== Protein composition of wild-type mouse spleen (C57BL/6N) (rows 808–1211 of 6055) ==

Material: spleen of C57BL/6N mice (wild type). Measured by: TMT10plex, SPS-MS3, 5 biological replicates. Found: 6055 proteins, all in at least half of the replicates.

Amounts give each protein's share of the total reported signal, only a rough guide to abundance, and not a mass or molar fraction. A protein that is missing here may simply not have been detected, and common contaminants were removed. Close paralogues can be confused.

Rank,Symbol,Name,Amount (%)
808,Ybx1,Y-box-binding protein 1,0.025
809,Fhl1,Four and a half LIM domains protein 1,0.025
810,Tbca,Tubulin-specific chaperone A,0.025
811,Ahsg,Alpha-2-HS-glycoprotein,0.025
812,Abcf2,ATP-binding cassette sub-family F member 2,0.025
813,Afg2a,ATPase family gene 2 protein homolog A,0.025
814,Lpxn,Leupaxin,0.025
815,Prkar1a,cAMP-dependent protein kinase type I-alpha regulatory subunit,0.024
816,Capn1,Calpain-1 catalytic subunit,0.024
817,Mpo,Myeloperoxidase,0.024
818,Cavin2,Caveolae-associated protein 2,0.024
819,Dock2,Dedicator of cytokinesis protein 2,0.024
820,Lum,Lumican,0.024
821,Gmfg,Glia maturation factor gamma,0.024
822,Siglec1,Sialoadhesin,0.024
823,Pitrm1,"Presequence protease, mitochondrial",0.024
824,Eci1,"Enoyl-CoA delta isomerase 1, mitochondrial",0.024
825,Npl,N-acetylneuraminate lyase,0.024
826,Pdlim1,PDZ and LIM domain protein 1,0.024
827,H2az2/H2az1,Histone H2A.V,0.024
828,Gatd3,"Glutamine amidotransferase-like class 1 domain-containing protein 3, mitochondrial",0.024
829,Prdx4,Peroxiredoxin-4,0.024
830,Glg1,Golgi apparatus protein 1,0.024
831,Xrn2,5'-3' exoribonuclease 2,0.024
832,Copa,Coatomer subunit alpha,0.024
833,Def6,Differentially expressed in FDCP 6,0.024
834,Ankrd44,Serine/threonine-protein phosphatase 6 regulatory ankyrin repeat subunit B,0.024
835,Vwa5a,von Willebrand factor A domain-containing protein 5A,0.024
836,Qars1,Glutamine--tRNA ligase,0.024
837,Pgam1,Phosphoglycerate mutase 1,0.024
838,Spag9,C-Jun-amino-terminal kinase-interacting protein 4,0.024
839,Ehd2,EH domain-containing protein 2,0.024
840,Pld4,5'-3' exonuclease PLD4,0.024
841,Rsl1d1,Ribosomal L1 domain-containing protein 1,0.024
842,Mapk1,Mitogen-activated protein kinase 1,0.024
843,Srsf6,Serine/arginine-rich splicing factor 6,0.024
844,Mcm6,DNA replication licensing factor MCM6,0.024
845,Nedd4,E3 ubiquitin-protein ligase NEDD4,0.024
846,Emilin1,EMILIN-1,0.024
847,Gstm2,Glutathione S-transferase Mu 2,0.024
848,Farsb,Phenylalanine--tRNA ligase beta subunit,0.023
849,Txnl1,Thioredoxin-like protein 1,0.023
850,Eif3j1/Eif3j2,Eukaryotic translation initiation factor 3 subunit J-A,0.023
851,Lrpprc,"Leucine-rich PPR motif-containing protein, mitochondrial",0.023
852,Atp6v1h,V-type proton ATPase subunit H,0.023
853,Ncf1,Neutrophil cytosol factor 1,0.023
854,Dnajc7,DnaJ homolog subfamily C member 7,0.023
855,Rnmt,mRNA cap guanine-N(7) methyltransferase,0.023
856,Igbp1,Immunoglobulin-binding protein 1,0.023
857,Pygb,"Glycogen phosphorylase, brain form",0.023
858,Mia3,Transport and Golgi organization protein 1 homolog,0.023
859,Purb,Transcriptional regulator protein Pur-beta,0.023
860,Actg1,"Actin, cytoplasmic 2",0.023
861,Tnks1bp1,182 kDa tankyrase-1-binding protein,0.023
862,Ube2l3,Ubiquitin-conjugating enzyme E2 L3,0.023
863,Stim1,Stromal interaction molecule 1,0.023
864,Ganab,Neutral alpha-glucosidase AB,0.023
865,Rbbp7,Histone-binding protein RBBP7,0.023
866,Rad21,Double-strand-break repair protein rad21 homolog,0.023
867,Pnkp,Bifunctional polynucleotide phosphatase/kinase,0.023
868,Arpc1b,Actin-related protein 2/3 complex subunit 1B,0.023
869,H2-D1,"H-2 class I histocompatibility antigen, D-B alpha chain",0.023
870,Elavl1,ELAV-like protein 1,0.023
871,Plpbp,Pyridoxal phosphate homeostasis protein,0.023
872,Anxa4,Annexin A4,0.023
873,Ctsh,Pro-cathepsin H,0.023
874,Uap1l1,UDP-N-acetylhexosamine pyrophosphorylase-like protein 1,0.023
875,Pura,Transcriptional activator protein Pur-alpha,0.023
876,Pdlim7,PDZ and LIM domain protein 7,0.023
877,Cyrib,CYFIP-related Rac1 interactor B,0.023
878,Pafah1b1,Platelet-activating factor acetylhydrolase IB subunit beta,0.023
879,Gpx1,Glutathione peroxidase 1,0.023
880,Casp8,Caspase-8,0.022
881,Sf3b3,Splicing factor 3B subunit 3,0.022
882,Pcmt1,Protein-L-isoaspartate(D-aspartate) O-methyltransferase,0.022
883,Septin11,Septin-11,0.022
884,Ndufs2,"NADH dehydrogenase [ubiquinone] iron-sulfur protein 2, mitochondrial",0.022
885,Rps6ka3,Ribosomal protein S6 kinase alpha-3,0.022
886,Rangap1,Ran GTPase-activating protein 1,0.022
887,Pfkp,"ATP-dependent 6-phosphofructokinase, platelet type",0.022
888,Atp6v1e1,V-type proton ATPase subunit E 1,0.022
889,Oat,"Ornithine aminotransferase, mitochondrial",0.022
890,Tmed10,Transmembrane emp24 domain-containing protein 10,0.022
891,Hpx,Hemopexin,0.022
892,Rbm10,RNA-binding protein 10,0.022
893,Psmd1,26S proteasome non-ATPase regulatory subunit 1,0.022
894,Anxa7,Annexin A7,0.022
895,Marcks,Myristoylated alanine-rich C-kinase substrate,0.022
896,Nampt,Nicotinamide phosphoribosyltransferase,0.022
897,Rbm25,RNA-binding protein 25,0.022
898,Kif13b,Kinesin-like protein,0.022
899,Snap29,Synaptosomal-associated protein 29,0.022
900,Ccdc22,Coiled-coil domain-containing protein 22,0.022
901,Rasa3,Ras GTPase-activating protein 3,0.022
902,Lgals3,Galectin-3,0.022
903,Ppp1r18,Phostensin,0.022
904,Gbp3,Guanylate-binding protein 3,0.022
905,Atrx,Transcriptional regulator ATRX,0.022
906,Got1,"Aspartate aminotransferase, cytoplasmic",0.022
907,Prpf6,Pre-mRNA-processing factor 6,0.022
908,Vdac2,Non-selective voltage-gated ion channel VDAC2,0.022
909,Gatad2b,Transcriptional repressor p66-beta,0.022
910,Fkbp3,Peptidyl-prolyl cis-trans isomerase FKBP3,0.022
911,Tpd52l2,Tumor protein D54,0.022
912,Snrpa1,U2 small nuclear ribonucleoprotein A',0.022
913,Elob,Elongin-B,0.021
914,Lims1,LIM and senescent cell antigen-like-containing domain protein 1,0.021
915,Dync1li1,Cytoplasmic dynein 1 light intermediate chain 1,0.021
916,Srsf9,Serine/arginine-rich splicing factor 9,0.021
917,Psmd9,26S proteasome non-ATPase regulatory subunit 9,0.021
918,U2af2,Splicing factor U2AF 65 kDa subunit,0.021
919,Rasgrp2,RAS guanyl-releasing protein 2,0.021
920,Itgam,Integrin alpha-M,0.021
921,Npc2,NPC intracellular cholesterol transporter 2,0.021
922,Eif2s2,Eukaryotic translation initiation factor 2 subunit 2,0.021
923,Rbm17,Splicing factor 45,0.021
924,Rufy1,RUN and FYVE domain-containing protein 1,0.021
925,Psme3,Proteasome activator complex subunit 3,0.021
926,Npepl1,Probable aminopeptidase NPEPL1,0.021
927,Prpf19,Pre-mRNA-processing factor 19,0.021
928,Iqgap2,Ras GTPase-activating-like protein IQGAP2,0.021
929,Banf1,Barrier-to-autointegration factor,0.021
930,Ighg1,Ig gamma-1 chain C region secreted form,0.021
931,Rpl38,Large ribosomal subunit protein eL38,0.021
932,Cc2d1b,Coiled-coil and C2 domain-containing protein 1B,0.021
933,Paics,Bifunctional phosphoribosylaminoimidazole carboxylase/phosphoribosylaminoimidazole succinocarboxamide synthetase,0.021
934,Pmm2,Phosphomannomutase 2,0.021
935,Gcn1,Stalled ribosome sensor GCN1,0.021
936,Cpox,"Oxygen-dependent coproporphyrinogen-III oxidase, mitochondrial",0.021
937,Dnajc2,DnaJ homolog subfamily C member 2,0.021
938,Cfh,Complement factor H,0.021
939,Lyn,Tyrosine-protein kinase Lyn,0.021
940,Eif4g2,Eukaryotic translation initiation factor 4 gamma 2,0.021
941,Psmd3,26S proteasome non-ATPase regulatory subunit 3,0.021
942,Txnrd1,"Thioredoxin reductase 1, cytoplasmic",0.021
943,FAM120A,Constitutive coactivator of PPAR-gamma-like protein 1,0.021
944,Uchl3/Uchl4,Ubiquitin carboxyl-terminal hydrolase isozyme L3,0.021
945,Prxl2b,Prostamide/prostaglandin F synthase,0.021
946,Nt5c3a,Cytosolic 5'-nucleotidase 3A,0.021
947,Rel,Proto-oncogene c-Rel,0.021
948,Magoh/Magohb,Protein mago nashi homolog,0.021
949,Golga4,Golgin subfamily A member 4,0.021
950,Itgb3,Integrin beta-3,0.021
951,Eif3d,Eukaryotic translation initiation factor 3 subunit D,0.021
952,Ncor1,Nuclear receptor corepressor 1,0.021
953,Smarcc1,SWI/SNF complex subunit SMARCC1,0.021
954,Znf638,Zinc finger protein 638,0.021
955,Ccdc93,Coiled-coil domain-containing protein 93,0.021
956,Amy2a5,Pancreatic alpha-amylase 2a5,0.021
957,Khdrbs1,"KH domain-containing, RNA-binding, signal transduction-associated protein 1",0.02
958,Gpx4,Phospholipid hydroperoxide glutathione peroxidase GPX4,0.02
959,Rab7a,Ras-related protein Rab-7a,0.02
960,Mcm2,DNA replication licensing factor MCM2,0.02
961,Gbp7,Guanylate-binding protein 7,0.02
962,Nt5c,"5'(3')-deoxyribonucleotidase, cytosolic type",0.02
963,Ranbp1,Ran-specific GTPase-activating protein,0.02
964,Ppp1r21,Protein phosphatase 1 regulatory subunit 21,0.02
965,Srsf3,Serine/arginine-rich splicing factor 3,0.02
966,Raver1,Ribonucleoprotein PTB-binding 1,0.02
967,Rpa1,Replication protein A 70 kDa DNA-binding subunit,0.02
968,Arglu1,Arginine and glutamate-rich protein 1,0.02
969,Rab14,Ras-related protein Rab-14,0.02
970,Ppp1r7,Protein phosphatase 1 regulatory subunit 7,0.02
971,Nelfa,Negative elongation factor A,0.02
972,Flii,Protein flightless-1 homolog,0.02
973,Epx,Eosinophil peroxidase,0.02
974,Ensa,Alpha-endosulfine,0.02
975,Add1,Alpha-adducin,0.02
976,Sart3,"Spliceosome associated factor 3, U4/U6 recycling protein",0.02
977,Ik,Protein Red,0.02
978,Krt19,"Keratin, type I cytoskeletal 19",0.02
979,Sh3bp1,SH3 domain-binding protein 1,0.02
980,Lmcd1,LIM and cysteine-rich domains protein 1,0.02
981,Nup214,Nuclear pore complex protein Nup214,0.02
982,Abce1,ATP-binding cassette sub-family E member 1,0.02
983,Mical1,[F-actin]-monooxygenase MICAL1,0.02
984,Cyb5a,Cytochrome b5,0.02
985,Prpf8,Pre-mRNA-processing-splicing factor 8,0.02
986,Sars1,"Serine--tRNA ligase, cytoplasmic",0.02
987,Golga3,Golgin subfamily A member 3,0.02
988,Krt7,"Keratin, type II cytoskeletal 7",0.019
989,Arrb1,Beta-arrestin-1,0.019
990,Prelp,Prolargin,0.019
991,Septin6,Septin-6,0.019
992,Ddx42,ATP-dependent RNA helicase DDX42,0.019
993,Pcnt,Pericentrin,0.019
994,Mat2a,S-adenosylmethionine synthase isoform type-2,0.019
995,Nub1,NEDD8 ultimate buster 1,0.019
996,Vps4b,Vacuolar protein sorting-associated protein 4B,0.019
997,Reep5,Receptor expression-enhancing protein 5,0.019
998,Svil,Supervillin,0.019
999,Decr1,"2,4-dienoyl-CoA reductase [(3E)-enoyl-CoA-producing], mitochondrial",0.019
1000,Mrc1,Macrophage mannose receptor 1,0.019
1001,Rpl18a,Large ribosomal subunit protein eL20,0.019
1002,Traf3ip3,TRAF3-interacting JNK-activating modulator,0.019
1003,Rab11b/Rab11a,Ras-related protein Rab-11B,0.019
1004,Dpp3,Dipeptidyl peptidase 3,0.019
1005,Rac1/Rac3,Ras-related C3 botulinum toxin substrate 1,0.019
1006,Parp14,Protein mono-ADP-ribosyltransferase PARP14,0.019
1007,Nup93,Nuclear pore complex protein Nup93,0.019
1008,Bgn,Biglycan,0.019
1009,Gtf2i,General transcription factor II-I,0.019
1010,Slmap,Sarcolemmal membrane-associated protein,0.019
1011,Acaa1a,"3-ketoacyl-CoA thiolase A, peroxisomal",0.019
1012,Ap2m1,AP-2 complex subunit mu,0.019
1013,Brd4,Bromodomain-containing protein 4,0.019
1014,Zc3hav1,Zinc finger CCCH-type antiviral protein 1,0.019
1015,Ccar1,Cell division cycle and apoptosis regulator protein 1,0.019
1016,Thop1,Thimet oligopeptidase,0.019
1017,Ewsr1,RNA-binding protein EWS,0.019
1018,Igkc,Immunoglobulin kappa constant,0.019
1019,Glrx5,"Glutaredoxin-related protein 5, mitochondrial",0.019
1020,Tars1,"Threonine--tRNA ligase 1, cytoplasmic",0.019
1021,Serpina1d,Alpha-1-antitrypsin 1-4,0.019
1022,Hnrnph1,Heterogeneous nuclear ribonucleoprotein H,0.019
1023,Ddx6,Probable ATP-dependent RNA helicase DDX6,0.019
1024,Ubqln1,Ubiquilin-1,0.019
1025,Hook3,Protein Hook homolog 3,0.019
1026,Niban1,Protein Niban 1,0.019
1027,Nars1,"Asparagine--tRNA ligase, cytoplasmic",0.019
1028,Pabpc4,Polyadenylate-binding protein,0.019
1029,Aco1,Cytoplasmic aconitate hydratase,0.019
1030,Apool,MICOS complex subunit Mic27,0.019
1031,Osbp,Oxysterol-binding protein 1,0.019
1032,Rcsd1,CapZ-interacting protein,0.019
1033,Plbd1,Phospholipase B-like 1,0.019
1034,Txlna,Alpha-taxilin,0.019
1035,Cdkn2aip,CDKN2A-interacting protein,0.019
1036,Ago2,Protein argonaute-2,0.019
1037,Pfdn2,Prefoldin subunit 2,0.019
1038,Myo1c,Unconventional myosin-Ic,0.019
1039,Snx6,Sorting nexin-6,0.019
1040,Serpine2,Glia-derived nexin,0.019
1041,Prrc2a,Protein PRRC2A,0.018
1042,Nmt1,Glycylpeptide N-tetradecanoyltransferase 1,0.018
1043,Dhfr,Dihydrofolate reductase,0.018
1044,Zc3h4,Zinc finger CCCH domain-containing protein 4,0.018
1045,Nmral1,NmrA-like family domain-containing protein 1,0.018
1046,Cand1,Cullin-associated NEDD8-dissociated protein 1,0.018
1047,Sec23ip,SEC23-interacting protein,0.018
1048,Sgta,Small glutamine-rich tetratricopeptide repeat-containing protein alpha,0.018
1049,Mccc1,"Methylcrotonoyl-CoA carboxylase subunit alpha, mitochondrial",0.018
1050,Mecr,"Enoyl-[acyl-carrier-protein] reductase, mitochondrial",0.018
1051,Ube2v2,Ubiquitin-conjugating enzyme E2 variant 2,0.018
1052,Pdlim4,PDZ and LIM domain protein 4,0.018
1053,Man2b1,Lysosomal alpha-mannosidase,0.018
1054,Crip2,Cysteine-rich protein 2,0.018
1055,Ptma,Prothymosin alpha,0.018
1056,Hnrnph3,Heterogeneous nuclear ribonucleoprotein H3,0.018
1057,Tgfb1,Transforming growth factor beta-1 proprotein,0.018
1058,Wars1,"Tryptophan--tRNA ligase, cytoplasmic",0.018
1059,Cnpy3,Protein canopy homolog 3,0.018
1060,Dpy30,Protein dpy-30 homolog,0.018
1061,Itpa,Inosine triphosphate pyrophosphatase,0.018
1062,Clasp2,CLIP-associating protein 2,0.018
1063,Nfkb2,Nuclear factor NF-kappa-B p100 subunit,0.018
1064,Hemgn,Hemogen,0.018
1065,Rnf20,E3 ubiquitin-protein ligase BRE1A,0.018
1066,Tsc22d4,TSC22 domain family protein 4,0.018
1067,Prkaa1,5'-AMP-activated protein kinase catalytic subunit alpha-1,0.018
1068,Fam50a,Protein FAM50A,0.018
1069,Xrcc6,X-ray repair cross-complementing protein 6,0.018
1070,Apeh,Acylamino-acid-releasing enzyme,0.018
1071,Tf,Serotransferrin,0.018
1072,Ndufb10,NADH dehydrogenase [ubiquinone] 1 beta subcomplex subunit 10,0.018
1073,Rbm26,RNA-binding protein 26,0.018
1074,Bcas2,Pre-mRNA-splicing factor SPF27,0.018
1075,Vcpip1,Deubiquitinating protein VCPIP1,0.018
1076,Cpne3,Copine-3,0.018
1077,Mapre2,Microtubule-associated protein RP/EB family member 2,0.018
1078,Stk24,Serine/threonine-protein kinase 24,0.018
1079,Cfb,Complement factor B,0.018
1080,Nup210,Nuclear pore membrane glycoprotein 210,0.018
1081,Ifi35,Interferon-induced 35 kDa protein homolog,0.018
1082,Apex1,DNA repair nuclease/redox regulator APEX1,0.018
1083,Tjp2,Tight junction protein 2,0.018
1084,Usp14,Ubiquitin carboxyl-terminal hydrolase 14,0.018
1085,Napa,Alpha-soluble NSF attachment protein,0.018
1086,Zc3h11a,Zinc finger CCCH domain-containing protein 11A,0.018
1087,Pds5a,Sister chromatid cohesion protein PDS5 homolog A,0.018
1088,Chmp1a,Charged multivesicular body protein 1a,0.018
1089,Plxnb2,Plexin-B2,0.018
1090,Nans,N-acetylneuraminate-9-phosphate synthase,0.018
1091,Dnajb1,DnaJ homolog subfamily B member 1,0.017
1092,Ube2i,SUMO-conjugating enzyme UBC9,0.017
1093,Rpl19,Large ribosomal subunit protein eL19,0.017
1094,Cltb,Clathrin light chain B,0.017
1095,Ppm1b,Protein phosphatase 1B,0.017
1096,Polr2b,DNA-directed RNA polymerase II subunit RPB2,0.017
1097,Crkl,Crk-like protein,0.017
1098,Nid1,Nidogen-1,0.017
1099,Rac2,Ras-related C3 botulinum toxin substrate 2,0.017
1100,Pck2,"Phosphoenolpyruvate carboxykinase [GTP], mitochondrial",0.017
1101,Rela,Transcription factor p65,0.017
1102,Nop16,Nucleolar protein 16,0.017
1103,Ugp2,UTP--glucose-1-phosphate uridylyltransferase,0.017
1104,Itih4,"Inter alpha-trypsin inhibitor, heavy chain 4",0.017
1105,Pklr,Pyruvate kinase PKLR,0.017
1106,Trip12,E3 ubiquitin-protein ligase TRIP12,0.017
1107,Rnf213,E3 ubiquitin-protein ligase RNF213,0.017
1108,Prdx3,"Thioredoxin-dependent peroxide reductase, mitochondrial",0.017
1109,Sipa1,Signal-induced proliferation-associated protein 1,0.017
1110,Dhrs1,Dehydrogenase/reductase SDR family member 1,0.017
1111,Rad50,DNA repair protein RAD50,0.017
1112,Ftsj3,pre-rRNA 2'-O-ribose RNA methyltransferase FTSJ3,0.017
1113,Ankhd1,Ankyrin repeat and KH domain containing 1,0.017
1114,Ptges3,Prostaglandin E synthase 3,0.017
1115,Fdxr,"NADPH:adrenodoxin oxidoreductase, mitochondrial",0.017
1116,Myef2,Myelin expression factor 2,0.017
1117,Rab8a,Ras-related protein Rab-8A,0.017
1118,Copb2,Coatomer subunit beta',0.017
1119,Rack1,Small ribosomal subunit protein RACK1,0.017
1120,Sh3gl1,Endophilin-A2,0.017
1121,Myof,Myoferlin,0.017
1122,Dock7,Dedicator of cytokinesis protein 7,0.017
1123,Asrgl1,Isoaspartyl peptidase/L-asparaginase,0.017
1124,Cel,Bile salt-activated lipase,0.017
1125,Znf22,Zinc finger protein 22,0.017
1126,Cbr3,Carbonyl reductase [NADPH] 3,0.017
1127,Iars1,"Isoleucine--tRNA ligase, cytoplasmic",0.017
1128,Rprd2,Regulation of nuclear pre-mRNA domain-containing protein 2,0.017
1129,Gdi1,Rab GDP dissociation inhibitor alpha,0.017
1130,Cfdp1,Craniofacial development protein 1,0.017
1131,Syne2,Nesprin-2,0.017
1132,Crocc,Rootletin,0.017
1133,Eml4,Echinoderm microtubule-associated protein-like 4,0.017
1134,Srp14,Signal recognition particle 14 kDa protein,0.017
1135,Psmb7,Proteasome subunit beta type-7,0.017
1136,Hmgn5,High mobility group nucleosome-binding domain-containing protein 5,0.017
1137,Ikbkb,Inhibitor of nuclear factor kappa-B kinase subunit beta,0.017
1138,Pakap,PALM2-AKAP2 fusion protein,0.017
1139,Nfkb1,Nuclear factor NF-kappa-B p105 subunit,0.017
1140,Ddb1,DNA damage-binding protein 1,0.017
1141,Cp,Ceruloplasmin,0.017
1142,Tap2,Antigen peptide transporter 2,0.017
1143,Plaa,Phospholipase A-2-activating protein,0.017
1144,Gmps,GMP synthase [glutamine-hydrolyzing],0.017
1145,Rhog,Rho-related GTP-binding protein RhoG,0.017
1146,Pik3r1,Phosphatidylinositol 3-kinase regulatory subunit alpha,0.017
1147,Map2k1,Dual specificity mitogen-activated protein kinase kinase 1,0.017
1148,Rexo2,"Oligoribonuclease, mitochondrial",0.017
1149,Safb2,Scaffold attachment factor B2,0.017
1150,Itga6,Integrin alpha-6,0.016
1151,Slc3a2,Amino acid transporter heavy chain SLC3A2,0.016
1152,Dffa,DNA fragmentation factor subunit alpha,0.016
1153,Eif4h,Eukaryotic translation initiation factor 4H,0.016
1154,Surf6,Surfeit locus protein 6,0.016
1155,Col4a2,Collagen alpha-2(IV) chain,0.016
1156,Pdap1,28 kDa heat- and acid-stable phosphoprotein,0.016
1157,Clint1,Clathrin interactor 1,0.016
1158,Cpsf2,Cleavage and polyadenylation specificity factor subunit 2,0.016
1159,Cpne1,Copine-1,0.016
1160,Fubp3,Far upstream element (FUSE) binding protein 3,0.016
1161,Syf2,Pre-mRNA-splicing factor SYF2,0.016
1162,Wdfy4,WD repeat- and FYVE domain-containing protein 4,0.016
1163,Sin3a,Paired amphipathic helix protein Sin3a,0.016
1164,Apobr,Apolipoprotein B receptor,0.016
1165,Ppp1r9b,Neurabin-2,0.016
1166,Stxbp2,Syntaxin-binding protein 2,0.016
1167,Naa50,N-alpha-acetyltransferase 50,0.016
1168,Rnpep,Aminopeptidase B,0.016
1169,Psma3,Proteasome subunit alpha type-3,0.016
1170,Vav1,Proto-oncogene vav,0.016
1171,Wtap,Pre-mRNA-splicing regulator WTAP,0.016
1172,Rars1,"Arginine--tRNA ligase, cytoplasmic",0.016
1173,Pfdn6,Prefoldin subunit 6,0.016
1174,Preb,Guanine nucleotide-exchange factor SEC12,0.016
1175,Bod1l,Biorientation of chromosomes in cell division protein 1-like 1,0.016
1176,Hrg,Histidine-rich glycoprotein,0.016
1177,Lypla2,Acyl-protein thioesterase 2,0.016
1178,Gstt1,Glutathione S-transferase theta-1,0.016
1179,Chp1,Calcineurin B homologous protein 1,0.016
1180,Gns,N-acetylglucosamine-6-sulfatase,0.016
1181,Naa15,"N-alpha-acetyltransferase 15, NatA auxiliary subunit",0.016
1182,Tsnax,Translin-associated protein X,0.016
1183,Flot1,Flotillin-1,0.016
1184,Psmd7,26S proteasome non-ATPase regulatory subunit 7,0.016
1185,Pgp,Glycerol-3-phosphate phosphatase,0.016
1186,Timm44,Mitochondrial import inner membrane translocase subunit TIM44,0.016
1187,Erh,Enhancer of rudimentary homolog,0.016
1188,Atp6v1a,V-type proton ATPase catalytic subunit A,0.016
1189,Xdh,Xanthine dehydrogenase/oxidase,0.016
1190,Shank3,SH3 and multiple ankyrin repeat domains protein 3,0.016
1191,Arhgef2,Rho guanine nucleotide exchange factor 2,0.016
1192,Ap3b1,AP-3 complex subunit beta-1,0.016
1193,Elmo1,Engulfment and cell motility protein 1,0.016
1194,Cdc73,Parafibromin,0.016
1195,Card11,Caspase recruitment domain-containing protein 11,0.016
1196,Cope,Coatomer subunit epsilon,0.016
1197,Cobll1,Cordon-bleu protein-like 1,0.016
1198,Supt6h,Transcription elongation factor SPT6,0.016
1199,Ccdc88a,Girdin,0.016
1200,Nid2,Nidogen-2,0.016
1201,Kank2,KN motif and ankyrin repeat domain-containing protein 2,0.016
1202,Tmod1,Tropomodulin-1,0.016
1203,Arfip1,Arfaptin-1,0.016
1204,Vrk1,Serine/threonine-protein kinase VRK1,0.016
1205,Pnpt1,"Polyribonucleotide nucleotidyltransferase 1, mitochondrial",0.016
1206,Sf3a2,Splicing factor 3A subunit 2,0.016
1207,Exosc10,Exosome complex component 10,0.016
1208,Nucks1,Nuclear ubiquitous casein and cyclin-dependent kinase substrate 1,0.016
1209,Rbbp6,E3 ubiquitin-protein ligase RBBP6,0.016
1210,Rbm28,RNA-binding protein 28,0.015
1211,Eif3e,Eukaryotic translation initiation factor 3 subunit E,0.015